**Lipids of 18-month-old male mouse liver (Alb-Cre control) (rows 1–237 of 475)**

Livers came from 18-month-old male mice bearing an albumin-Cre transgene but no Sart1 deletion, the age-matched controls for hepatocyte-specific Sart1 knockout mice that by this age develop spontaneous liver tumours. SART1 is a spliceosome protein of the U4/U6.U5 tri-snRNP. Lipid extracts were profiled by reversed-phase liquid chromatography–mass spectrometry in negative ion mode.

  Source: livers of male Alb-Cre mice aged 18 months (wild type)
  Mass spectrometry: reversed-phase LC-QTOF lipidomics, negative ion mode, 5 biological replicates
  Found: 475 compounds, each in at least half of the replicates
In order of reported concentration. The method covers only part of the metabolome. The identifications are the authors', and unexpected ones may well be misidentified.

Rank	Molecule
1	PC 16:0_20:4
2	PC 16:0_22:6
3	PC 18:0_20:4
4	PC 16:0_18:2
5	PC 18:0_18:2
6	PC 16:0_18:1
7	PC 18:0_22:6
8	PC 18:1_18:2
9	PC 18:0_18:1
10	PE 16:0_22:6
11	PC 16:0_20:3
12	FA 18:1
13	PE 18:0_20:4
14	PC 18:1_20:4
15	PC 18:0_20:3
16	PC 18:1_22:6
17	PS 18:0_20:4
18	FA 18:2
19	PC 16:0_16:0
20	PI 18:0_20:4
21	PE 18:0_22:6
22	PE 16:0_20:4
23	FA 20:4
24	PE 18:1_20:4
25	PE 18:1_22:6
26	PC 18:2_18:2
27	PC 18:0_20:2
28	PC 16:1_18:2
29	FA 22:6
30	PS 18:0_22:6
31	PC 16:0_18:0
32	PI 18:0_20:3
33	PI 16:0_20:4
34	PI 18:1_20:4
35	FA 16:1
36	PE 18:0_18:2
37	LPI 18:0
38	PE 18:1_18:2
39	PS 18:0_22:4
40	PC 20:0_20:4
41	PC 16:1_20:4
42	PE P-16:0_20:4
43	LPE 20:4
44	PE 16:0_18:2
45	PS 16:0_22:6
46	PC 15:0_18:2
47	PC 18:2_19:0
48	PC 15:0_20:4
49	PC 17:0_18:2
50	PS 18:0_20:3
51	PE 16:0_22:5
52	PC 14:0_22:6
53	PS 38:4
54	PI 18:1_18:2
55	PE 18:0_18:1
56	CL 18:2_18:2_18:2_18:2
57	PE P-18:1_20:4
58	PC 17:0_20:4
59	LPE 18:0
60	PC 19:0_20:4
61	PE P-18:0_20:4
62	PC O-16:0_18:0
63	PS 18:0_18:2
64	PC 18:0_22:5
65	PS 16:0_20:4
66	PC 18:0_22:4
67	FA 20:1
68	PI 18:0_18:2
69	PC 16:1_22:6
70	PC O-18:1_16:0
71	PC 18:2_18:3
72	Cer 18:1;O2/24:1
73	Cer 18:1;O2/22:0
74	PS 18:0_18:1
75	Taurocholic acid
76	PC 18:1_20:0
77	ST 27:1;O;S
78	PE 20:0_20:4
79	PE 16:0_18:1
80	FA 20:3
81	Cer 18:1;O2/24:0
82	CL 18:1_18:2_18:2_18:2
83	PS 18:0_22:5
84	LPE 16:0
85	PC 15:1_18:1
86	PI 18:0_22:6
87	Cer 18:2;O2/24:0
88	PE 18:0_22:4
89	PC 20:4_22:6
90	FA 22:5
91	FA 22:4
92	PC 20:0_22:6
93	PC 20:0_20:3
94	PI 16:0_18:2
95	DMPE 16:1_22:5
96	PG 16:0_18:1
97	PC 16:1_18:3
98	PE 17:0_20:4
99	PC 18:1_19:0
100	PE 18:0_22:5
101	PC O-18:1_20:4
102	FA 20:2
103	PC 20:2_20:4
104	PC O-34:5
105	PS 18:1_20:4
106	PE P-16:0_22:4
107	PE 16:1_20:4
108	PE 19:0_20:4
109	PC 14:0_18:2
110	PC 17:1_18:2
111	PE P-16:0_22:6
112	PG 18:1_22:6
113	PC O-16:0_20:4
114	PC 15:0_18:1
115	CL 18:1_18:1_18:2_18:2
116	PG 18:1_18:2
117	PE P-18:0_18:2
118	PS 20:1_20:4
119	PC 20:1_22:6
120	LPE 18:1
121	PI 18:0_22:4
122	PE 18:1_20:1
123	PG 16:0_18:2
124	PC 18:1_22:1
125	Cer 18:1;O2/23:0
126	PS 38:5
127	Taurochenodeoxycholic acid
128	PG 22:6_22:6
129	PI 19:0_20:4
130	PE 20:1_22:6
131	PG 18:2_22:6
132	Cer 18:1;O2/22:1
133	FA 20:5
134	PI 17:0_20:4
135	LPE 22:4
136	PE P-18:0_22:4
137	Cer 18:2;O2/24:1
138	PI 16:0_22:6
139	PC O-36:5
140	PE O-18:0_22:6
141	CL 18:2_18:2_18:2_20:3
142	PE 20:1_20:4
143	PC 20:0_18:1
144	PE P-18:0_22:6
145	PC 17:0_20:3
146	CL 16:1_18:2_18:2_18:2
147	PG 18:0_18:2
148	PC O-18:0_20:4
149	PE 18:0_20:3
150	PC 20:0_22:5
151	FAHFA 18:2_22:3
152	PE O-18:0_20:4
153	HexCer 18:1;O2/22:0
154	PE P-20:0_20:4
155	PG 18:1_20:4
156	PE 17:1_20:4
157	FAHFA 18:1_20:3
158	LPG 18:1
159	PC O-20:0_20:4
160	OxPC 16:0_18:1
161	PI 18:0_18:1
162	PE 18:0_20:1
163	PE P-18:1_22:4
164	PE P-18:1_22:6
165	PS 18:1_22:6
166	FA 22:1
167	PI 18:0_22:5
168	Cer 18:2;O2/23:0
169	CL 74:8
170	FAHFA 20:4_22:3
171	PC 18:2_24:0
172	PS 18:1_18:1
173	Cer 18:1;O2/16:0
174	PE P-18:1_22:5
175	OxPC 16:0_22:5
176	LPI 18:1
177	PE 17:0_22:6
178	Cer 18:1;O2/21:0
179	PE 16:1_18:2
180	PS 40:6
181	LPE 22:5
182	OxPC 16:0_18:2
183	CL 16:1_18:1_18:1_18:2
184	PE 20:0_22:6
185	Cer 18:1;O2/20:0
186	PS 42:2
187	LPS 18:0
188	PS 17:0_20:4
189	FA 17:1
190	LPI 16:0
191	PS 17:1_18:0
192	PC 19:0_22:6
193	DMPE 18:0_20:4
194	PE O-18:0_18:2
195	PS 20:0_22:6
196	ST 28:1;O;S
197	PG 18:2_20:4
198	PE 16:1_22:6
199	PG 20:4_22:6
200	PE O-18:0_22:4
201	PE O-18:0_18:1
202	PE 20:4_22:1
203	HexCer 18:1;O2/24:1
204	PE 17:0_18:2
205	PS P-18:0_20:4
206	PG 18:2_18:2
207	PI 20:1_20:4
208	PG 22:5_22:6
209	PE O-18:0_22:5
210	PS 40:9
211	PG 18:1_22:5
212	PE 20:2_22:6
213	CL 16:1_18:2_18:2_20:3
214	HexCer 18:1;O2/24:0
215	PG 18:1_22:4
216	PC O-16:0_18:2
217	PE 16:0_16:1
218	PA 16:0_18:1
219	PG 16:0_20:3
220	PS 19:0_18:2
221	PS 42:9
222	PE P-20:0_22:6
223	LPG 18:2
224	PI 18:1_22:6
225	DMPE 18:1_22:6
226	PI 16:1_20:4
227	HexCer 18:1;O2/23:0
228	PS 19:0_22:6
229	PE 16:0_18:0
230	PS 20:4_20:4
231	PE 18:3_22:6
232	PE 18:2_19:0
233	DGGA 16:0_22:6
234	LPI 20:3
235	PC O-38:8
236	Cer 18:0;O2/24:1
237	FA 24:1

The most abundant species are polyunsaturated phosphatidylcholines such as PC 16:0_20:4, PC 16:0_22:6 and PC 18:0_20:4, with PS 18:0_20:4 and PI 18:0_20:4 the leading serine and inositol phospholipids. Free fatty acids, chiefly oleate and linoleate, are prominent. Neutral lipids such as triacylglycerols fall outside this negative-mode measurement.